== Protein changes in human MO3.13 oligodendroglial cells after 96 h of PMA versus untreated ==

MO3.13 cells are a human hybrid of rhabdomyosarcoma cells and adult oligodendrocytes, used as a model of oligodendrocyte precursors. Phorbol 12-myristate 13-acetate (PMA) mimics diacylglycerol and strongly activates protein kinase C, which drives these cells to stop dividing and differentiate. Whole-cell proteomes of cells treated with PMA for 96 h were compared with untreated cells.

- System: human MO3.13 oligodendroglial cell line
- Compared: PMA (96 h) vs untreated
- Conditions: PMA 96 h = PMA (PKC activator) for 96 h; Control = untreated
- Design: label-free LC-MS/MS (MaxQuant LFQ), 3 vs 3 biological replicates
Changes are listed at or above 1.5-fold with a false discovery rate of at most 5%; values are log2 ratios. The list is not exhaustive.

Of 3015 proteins compared, 293 were higher and 154 lower in “PMA 96 h” than in “Control”.

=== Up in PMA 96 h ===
gene,log2_fold_change,consistent_replicates
DES,+4.7,3/3
SMYD1,+4.5,3/3
XIRP1,+4.2,3/3
TTN,+4.0,3/3
MYL6B,+4.0,3/3
KLHL41,+3.8,3/3
ACTC1/ACTA1/ACTA2/…,+3.2,3/3
ATP2A1,+3.1,3/3
CKB,+3.0,3/3
MYL1,+2.9,3/3
TCAF2,+2.7,3/3
PDLIM3,+2.7,3/3
CYB5R1,+2.6,3/3
GYS1,+2.6,3/3
DYSF,+2.4,3/3
MVP,+2.4,3/3
INA,+2.2,3/3
NGFR,+2.1,3/3
FABP3,+2.1,3/3
NEB,+2.1,3/3
HSPB1,+2.0,3/3
SYNPO2,+2.0,3/3
SORT1,+2.0,3/3
LSM6,+2.0,2/2
ENO3,+1.9,3/3
ENDOD1,+1.9,3/3
RBM24/RBM38,+1.9,3/3
ITGA1,+1.9,3/3
CORO7,+1.9,3/3
RUNX1,+1.9,3/3
DEK,+1.8,3/3
ITGA4,+1.8,3/3
NEXN,+1.8,3/3
OLFML3,+1.8,3/3
SETD7,+1.8,3/3
ITGA6,+1.8,3/3
RPL32,+1.7,3/3
CACNA2D1,+1.7,3/3
MCU,+1.7,3/3
MAP1B,+1.6,3/3
NES,+1.6,3/3
NCAM1,+1.6,3/3
ARHGAP10,+1.6,3/3
TRIM72,+1.5,3/3
RPL28,+1.5,3/3
OTUD4,+1.5,2/2
INPPL1,+1.5,3/3
SH3KBP1,+1.5,3/3
CDH15,+1.5,3/3
PRDX6,+1.5,3/3
H2BC13/H2BC14/H2BC15/…,+1.5,3/3
MAP1A,+1.5,3/3
TPM2,+1.5,3/3
WWTR1,+1.5,3/3
RFTN1,+1.4,3/3
CFL2,+1.4,3/3
RPL35A,+1.4,3/3
AK1,+1.4,3/3
EHBP1L1/EHBP1,+1.4,3/3
GLRX,+1.4,3/3
PALLD,+1.4,3/3
LRRFIP1,+1.3,3/3
FLNC,+1.3,3/3
LMO7,+1.3,3/3
RPS19,+1.3,3/3
ARHGEF6,+1.3,3/3
EPM2AIP1,+1.3,2/2
SGCD,+1.3,3/3
COL19A1,+1.3,3/3
MAPKAPK2,+1.3,3/3
HAGH,+1.3,3/3
TUBB3,+1.3,3/3
ASRGL1,+1.3,3/3
ATP5MG,+1.2,3/3
NCALD,+1.2,3/3
BIN1,+1.2,3/3
SERPINI1,+1.2,3/3
ARL6IP5,+1.2,3/3
HOMER3,+1.2,3/3
MACF1,+1.2,3/3
SNTB1,+1.2,3/3
SLFN5,+1.2,3/3
ATP2B1,+1.2,3/3
ESYT1,+1.2,3/3
DYNLRB1/DYNLRB2,+1.2,3/3
RASA1,+1.2,3/3
TMEM87A,+1.2,3/3
PPME1,+1.2,3/3
CALD1,+1.2,3/3
EPB41L3,+1.1,3/3
H2AC14/H2AC12/H2AJ/…,+1.1,3/3
PPM1G,+1.1,3/3
GAMT,+1.1,3/3
EHD4,+1.1,3/3
PALM2AKAP2,+1.1,3/3
CYCS,+1.1,3/3
FIS1,+1.1,3/3
PLA2G15,+1.1,3/3
LMNA,+1.1,3/3
CAP2,+1.1,3/3
RAPH1,+1.0,3/3
PFDN1,+1.0,3/3
LYPLA2,+1.0,3/3
TUBB2B,+1.0,3/3
IDH2,+1.0,3/3
SAMD4A,+1.0,3/3
RTN4,+1.0,3/3
BTN2A1,+1.0,3/3
MAP2K1,+1.0,3/3
MYOF,+1.0,3/3
UBE2J1,+1.0,3/3
DBI,+1.0,3/3
TACC1,+1.0,3/3
CASP3,+1.0,3/3
MAP2,+1.0,3/3
EIF4A2,+1.0,3/3
MPC2,+1.0,3/3
PLXNA1,+1.0,3/3
MANF,+1.0,3/3
MMGT1,+1.0,3/3
RPL13,+1.0,3/3
TNS3,+0.9,3/3
PBXIP1,+0.9,3/3
ANP32B,+0.9,3/3
AP1S1,+0.9,3/3
STMN1,+0.9,3/3
TUBB6,+0.9,3/3
ARPC4,+0.9,3/3
PURB,+0.9,3/3
GLIPR2,+0.9,2/2
PGLS,+0.9,3/3
DOCK10,+0.9,3/3
SLC25A4,+0.9,3/3
ARHGEF2,+0.9,3/3
OSTF1,+0.9,3/3
MAP1LC3B/MAP1LC3B2/MAP1LC3A,+0.9,3/3
AGPAT5,+0.9,3/3
MICAL1,+0.9,3/3
MCAM,+0.9,3/3
SCRN1,+0.9,3/3
UTRN,+0.9,3/3
SIRT2,+0.9,3/3
NNMT,+0.9,3/3
PDCD5,+0.9,3/3
RAB33B/RAB33A,+0.9,3/3
SHROOM3,+0.9,3/3
SMAD1/SMAD5,+0.9,3/3
GPC1,+0.9,3/3
MYO18A,+0.9,3/3
DYNLL1,+0.8,3/3
PDLIM5,+0.8,3/3
KLC1,+0.8,3/3
FKBP3,+0.8,3/3
MAPK9,+0.8,3/3
RAP1GDS1,+0.8,3/3
GSDME,+0.8,3/3
TBCA,+0.8,3/3
PPM1B,+0.8,3/3
HIP1,+0.8,3/3
TCAF1,+0.8,3/3
UBE2L3/UBE2L5,+0.8,3/3
VAPA,+0.8,3/3
S100A10,+0.8,3/3
ABHD16A,+0.8,3/3
JAM3,+0.8,3/3
STYXL2,+0.8,3/3
INPP4B,+0.8,3/3
PALMD,+0.8,3/3
RMDN1,+0.8,3/3
TUBA1C,+0.8,3/3
TMEM263,+0.8,3/3
ARID3B,+0.8,3/3
IRGQ,+0.8,3/3
SPTAN1,+0.8,3/3
UQCRQ,+0.8,3/3
CORO1C,+0.8,3/3
SVIL,+0.8,2/2
PSPH,+0.8,3/3
RTN2,+0.8,2/2
STAU2,+0.8,3/3
PLEC,+0.8,3/3
SBDS,+0.8,3/3
PPM1F,+0.8,3/3
NIPSNAP3A,+0.8,3/3
CSTB,+0.7,3/3
ABRACL,+0.7,3/3
PTP4A2,+0.7,3/3
SPRY4,+0.7,3/3
CELF1,+0.7,3/3
MPRIP,+0.7,3/3
MSN,+0.7,3/3
RPS13,+0.7,3/3
RBMX/RBMXL1,+0.7,3/3
DNAJB4,+0.7,3/3
FBXL12,+0.7,3/3
DECR1,+0.7,3/3
BCAR3,+0.7,2/2
RPS25,+0.7,3/3
MLIP,+0.7,3/3
CNN3,+0.7,3/3
SF3A2,+0.7,3/3
PPP2R1A,+0.7,3/3
PNMA1,+0.7,2/2
ARMCX3,+0.7,3/3
PEBP1,+0.7,3/3
ACTN4,+0.7,3/3
PFDN5,+0.7,3/3
TPD52L2,+0.7,3/3
IGF2R,+0.7,3/3
GPX1,+0.7,3/3
HINT1,+0.7,3/3
RPL27A,+0.7,3/3
GSN,+0.7,3/3
ZNF207,+0.7,3/3
EPS8,+0.7,3/3
DST,+0.7,3/3
RPLP2,+0.7,3/3
TPM4,+0.7,3/3
RPL27,+0.7,3/3
UGP2,+0.7,3/3
OSBPL3,+0.6,3/3
CD59,+0.6,3/3
PRKAR1A,+0.6,3/3
PLD3,+0.6,3/3
GDI1,+0.6,3/3
RPL26L1/RPL26,+0.6,2/2
SLC2A1,+0.6,3/3
SLC25A22/SLC25A18,+0.6,3/3
LGALS1,+0.6,3/3
QKI,+0.6,3/3
PSAP,+0.6,3/3
INF2,+0.6,3/3
P4HA2,+0.6,3/3
AK5,+0.6,3/3
RIPOR1,+0.6,3/3
SNX3,+0.6,3/3
VASP,+0.6,3/3
HDAC7,+0.6,3/3
RTCA,+0.6,3/3
UBE2N,+0.6,3/3
EEA1,+0.6,3/3
PCBP4,+0.6,3/3
NSF,+0.6,3/3
MYL12A/MYL12B,+0.6,3/3
CAPN1,+0.6,3/3
PLIN3,+0.6,3/3
IGF2,+0.6,3/3
ACO1,+0.6,3/3
PC,+0.6,3/3
NCEH1,+0.6,3/3
TP53I3,+0.6,3/3
MMP14,+0.6,3/3
OCIAD1,+0.6,3/3
S100A11,+0.6,3/3
EXOC2,+0.6,3/3
UBE2D2/UBE2D3,+0.6,3/3
FXR1,+0.6,3/3
RAB21,+0.6,3/3
DNPEP,+0.6,3/3
DCTN3,+0.6,3/3
SNRNP70,+0.6,3/3
SLC12A4/SLC12A6,+0.6,3/3
DDAH2,+0.6,3/3
GABARAPL2,+0.6,3/3
CASP7,+0.6,3/3
GMPPA,+0.6,3/3
GIGYF2,+0.6,3/3

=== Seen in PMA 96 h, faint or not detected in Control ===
gene,replicates_detected
UNC45B,3/3
ACTN2,3/3
MYL11,3/3
DCLK1,3/3
S100A4,3/3
KLHL31,3/3
LDB3,3/3
SRL,3/3
MYH8,3/3
TNNC1,3/3
MYBPH,3/3
TNNI1,3/3
CD36,3/3
OBSCN,3/3
MYH7/MYH6,3/3
SYNPO2L,3/3
CAVIN4,3/3
MEF2C/MEF2A,3/3
VAV3,3/3
TRIM55,3/3
FILIP1,3/3
TPM1,3/3
STK3,3/3
MYBPC2,3/3
XIRP2,3/3
MGLL,3/3

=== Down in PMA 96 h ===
gene_name,log2_fold_change,consistent_replicates
EGFR,-1.6,3/3
EBF3,-1.5,3/3
GNAI3,-1.3,3/3
PRIM1,-1.3,3/3
LOXL3,-1.3,3/3
TRMT1,-1.3,3/3
CDC20,-1.2,3/3
ZWILCH,-1.2,3/3
MRC2,-1.2,3/3
FANCI,-1.2,3/3
COL18A1,-1.1,3/3
COL12A1,-1.1,3/3
P3H2,-1.1,3/3
CNRIP1,-1.0,3/3
RRM2,-1.0,3/3
NAGA,-1.0,3/3
FLNB,-1.0,3/3
NPM3,-1.0,3/3
APOBEC3B,-1.0,3/3
QTRT2,-1.0,3/3
MYL6,-1.0,3/3
SLC16A1,-1.0,3/3
DUT,-1.0,3/3
HELLS,-1.0,3/3
SLC1A5,-0.9,3/3
CAD,-0.9,3/3
POLE,-0.9,3/3
CTHRC1,-0.9,3/3
GFUS,-0.9,3/3
WDHD1,-0.9,3/3
SOAT1,-0.9,3/3
UTP20,-0.9,3/3
COL14A1,-0.9,3/3
C1QBP,-0.9,3/3
MOCS3,-0.9,2/2
ATL3,-0.9,3/3
WLS,-0.9,3/3
POLR1B,-0.9,3/3
GNPDA1,-0.9,3/3
DIMT1,-0.9,3/3
GNPNAT1,-0.9,3/3
CDK6,-0.9,3/3
DHFR,-0.9,3/3
SORD,-0.8,3/3
WDR75,-0.8,3/3
RCC1,-0.8,3/3
RFC3,-0.8,3/3
TYMS,-0.8,3/3
CPNE8/CPNE9/CPNE5,-0.8,2/2
NOB1,-0.8,3/3
ADISSP,-0.8,3/3
TKT,-0.8,3/3
RAB13,-0.8,3/3
KEAP1,-0.8,3/3
ATAD3B,-0.8,3/3
MAD2L1,-0.8,3/3
TOP2A,-0.8,3/3
CPOX,-0.8,3/3
LRRC41,-0.8,3/3
AURKB,-0.8,3/3
POLD1,-0.8,3/3
DHX37,-0.8,3/3
POLR1C,-0.8,3/3
PRMT3,-0.8,3/3
TRIP6,-0.8,3/3
PUS1,-0.8,3/3
SHMT1,-0.8,3/3
GPX7,-0.7,3/3
EXOSC3,-0.7,2/2
NAT10,-0.7,3/3
EMG1,-0.7,3/3
WDR3,-0.7,3/3
CPT1A,-0.7,3/3
CRABP2,-0.7,3/3
NOL11,-0.7,3/3
MLH1,-0.7,3/3
FKBP5,-0.7,3/3
COL4A1,-0.7,3/3
FANCD2,-0.7,3/3
URB1,-0.7,3/3
QTRT1,-0.7,2/2
MPG,-0.7,3/3
SLC39A14,-0.7,3/3
LIG1,-0.7,3/3
PYCR2,-0.7,3/3
COL4A2,-0.7,3/3
MRPS17,-0.7,3/3
DCTPP1,-0.7,3/3
POLA1,-0.7,3/3
LAMB1,-0.7,3/3
POLD2,-0.7,3/3
TIMELESS,-0.7,3/3
LAMC1,-0.7,3/3
WRAP53,-0.7,3/3
PNP,-0.7,3/3
NT5DC2,-0.7,3/3
KIF2C,-0.7,3/3
CKAP2,-0.7,3/3
INTS4,-0.7,3/3
PLBD1,-0.7,2/2
PSMG1,-0.7,3/3
SRPK1,-0.7,3/3
FBXO22,-0.7,3/3
DHX8,-0.7,3/3
QRICH1,-0.7,3/3
CHTF18,-0.7,3/3
CHAF1B,-0.7,3/3
CA3,-0.7,3/3
SLC25A13,-0.7,3/3
TSEN34,-0.7,3/3
UBE2C,-0.7,3/3
PPAN,-0.7,3/3
KIF22,-0.7,3/3
MCCC2,-0.7,3/3
SNRNP40,-0.7,3/3
URGCP,-0.6,2/2
MTR,-0.6,3/3
DNMT1,-0.6,3/3
NOC3L,-0.6,3/3
UTP15,-0.6,3/3
RNF2,-0.6,3/3
PLK1,-0.6,3/3
UBE2S,-0.6,3/3
MRPL3,-0.6,3/3
DOK1,-0.6,3/3
UCK2,-0.6,3/3
ORC6,-0.6,2/2
MORF4L2,-0.6,3/3
TOE1,-0.6,3/3
RBM22,-0.6,3/3
PIR,-0.6,3/3
UMPS,-0.6,3/3
SPDL1,-0.6,3/3
NUP37,-0.6,3/3
TK1,-0.6,3/3
NIP7,-0.6,3/3
CDK2/CDK3,-0.6,3/3
SPIN1,-0.6,2/2
TBRG4,-0.6,3/3
NUP58,-0.6,3/3
MEST,-0.6,3/3
FDXR,-0.6,3/3
TBL3,-0.6,3/3
ALG8,-0.6,3/3
MRPS27,-0.6,3/3
PRAME,-0.6,3/3
ARRB2,-0.6,2/2
DNAJC9,-0.6,3/3
PDLIM7,-0.6,3/3
EXOSC7,-0.6,3/3
IMPDH2,-0.6,3/3
SLC7A1,-0.6,3/3
WDR4,-0.6,3/3
POLR2E,-0.6,3/3

The strongest increases are in sarcomere and muscle proteins: desmin, titin, nebulin, skeletal myosin light chains, and myosin-8 and troponins detected only after treatment. This muscle-like program likely reflects the rhabdomyosarcoma parent of the hybrid line rather than an oligodendrocyte trait. Decreases include DNA replication and mitosis proteins such as DNA primase, RRM2, DNA polymerase epsilon, CDC20 and FANCI, along with EGFR and several collagens, in line with exit from the cell cycle.